Title: At3g52390 (At3g52390), Arabidopsis thaliana

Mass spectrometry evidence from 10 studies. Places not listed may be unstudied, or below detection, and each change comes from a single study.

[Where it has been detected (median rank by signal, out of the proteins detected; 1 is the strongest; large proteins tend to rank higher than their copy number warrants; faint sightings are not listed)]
- leaf	#1700 of 3700 (1 study)
- seed	#3300 of 7800 (1 study)
- seedling	#3500 of 6500 (2 studies, 3400 to 3600)
- root	#4200 of 6600 (3 studies, 2100 to 4400)

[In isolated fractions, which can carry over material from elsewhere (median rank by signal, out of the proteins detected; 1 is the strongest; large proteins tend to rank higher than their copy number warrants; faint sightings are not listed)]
- cell suspension culture, soluble fraction	#1100 of 6000 (1 study)

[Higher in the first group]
- imbibed (48 h) vs after-ripened seeds, monosomal fraction — seeds of Arabidopsis thaliana accession Cvi-0 — 1.9x (n=3)
- nitrogen starvation vs control with nitrogen — Arabidopsis thaliana Col-0 plants — 1.6x (n=4)
- carbon starvation vs control with carbon, in atg5 knockout — Arabidopsis thaliana plants — 2.1x (n=4)
- nitrogen starvation vs control with nitrogen, in atg5 knockout — Arabidopsis thaliana plants — 1.5x (n=4)

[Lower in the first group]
- carbon starvation vs control with carbon, in atg7 knockout — Arabidopsis thaliana plants — 2.4x (n=4)
- carbon starvation vs control with carbon, in atg8 nine-gene mutant — Arabidopsis thaliana plants — 1.8x (n=4)